At4g12130 Putative transferase At4g12130, mitochondrial, Arabidopsis thaliana

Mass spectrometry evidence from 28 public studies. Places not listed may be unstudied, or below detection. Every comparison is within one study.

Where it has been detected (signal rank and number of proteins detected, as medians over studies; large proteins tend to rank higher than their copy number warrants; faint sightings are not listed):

dry seed: no. 410 of 2800 (1 study)
seed: no. 340 of 1400 (3 studies, 190 to 600)
cultured cells: no. 1300 of 5100 (2 studies, 1100 to 1500)
cell suspension culture: no. 1900 of 4800 (1 study)
mature pollen: no. 1700 of 3700 (1 study)
seedling: no. 2000 of 4900 (9 studies, middle half 1500 to 2200)
leaf epidermis: no. 1900 of 3700 (1 study)
root: no. 3100 of 7100 (4 studies, 2600 to 3800)
leaf epidermis (Arabidopsis thaliana with Fusarium graminearum): no. 2300 of 3600 (1 study)
whole plant: no. 3600 of 7700 (2 studies, 1800 to 5300)
shoot: no. 3400 of 6100 (2 studies, 2900 to 4000)

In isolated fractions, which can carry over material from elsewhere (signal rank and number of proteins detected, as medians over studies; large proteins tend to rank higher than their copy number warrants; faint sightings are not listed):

pollen, mitochondria: no. 42 of 880 (1 study)
seed, monosomes: no. 570 of 6300 (1 study)
seed, polysomes: no. 590 of 5300 (1 study)

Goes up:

Cvi-0 vs Col-0, imbibed seeds, monosomal fraction, in seeds of Arabidopsis thaliana accession Cvi-0 vs seeds of Arabidopsis thaliana accession Col-0: 3.5× (n=3)
Cvi-0 vs Col-0, imbibed seeds, polysomal fraction, in seeds of Arabidopsis thaliana accession Cvi-0 vs seeds of Arabidopsis thaliana accession Col-0: 2.1× (n=3)
150 mM NaCl for 2 days vs untreated, in Col-0, in seedlings of Arabidopsis thaliana Col-0: 2.8× (n=3)
lon1-1 mutant vs wild type Col-0, in 8-day-old dark-grown seedlings of Arabidopsis thaliana: 2× (n=3)
carbon starvation vs control with carbon, in atg5 knockout, in Arabidopsis thaliana plants: 2.4× (n=4)
carbon starvation vs control with carbon, in atg8 nine-gene mutant, in Arabidopsis thaliana plants: 3.2× (n=4)

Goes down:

26 h vs 6 h after imbibition, in seeds of Arabidopsis thaliana Col-0: 1.6× (n=3)
48 h vs 26 h after imbibition, in seeds of Arabidopsis thaliana Col-0: 4.8× (n=3)
imbibed (48 h) vs freshly harvested seeds, polysomal fraction, in seeds of Arabidopsis thaliana accession Col-0: 4.5× (n=3)
72 h white light vs 0 h (etiolated), in whole seedlings of Arabidopsis thaliana Col-0 grown 3 days in the dark: 1.6× (n=3)
96 h white light vs 0 h (etiolated), in whole seedlings of Arabidopsis thaliana Col-0 grown 3 days in the dark: 1.9× (n=3)
heterozygous uS10c deletion vs wild type, in 3-day-old Arabidopsis thaliana seedlings: 1.7× (n=3)
nitrogen starvation vs control with nitrogen, in atg8 nine-gene mutant, in Arabidopsis thaliana plants: 1.7× (n=4)

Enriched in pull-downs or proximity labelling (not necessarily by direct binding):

IMTACT affinity-purified vs crude mitochondrial fraction, flower buds, in mitochondria from flower buds of Arabidopsis thaliana expressing the IMTACT construct: 1.7× (n=4)
MTF BirA mitochondrial pull-down vs wild-type control pull-down, in streptavidin pull-downs of mitochondria from Arabidopsis thaliana root cell cultures: 2.8× (n=3)
mRACE pull-down of MTF-labelled mitochondria vs wild-type negative control, root cultures, in mRACE affinity purifications from Arabidopsis thaliana root cultures: 3.3× (n=3)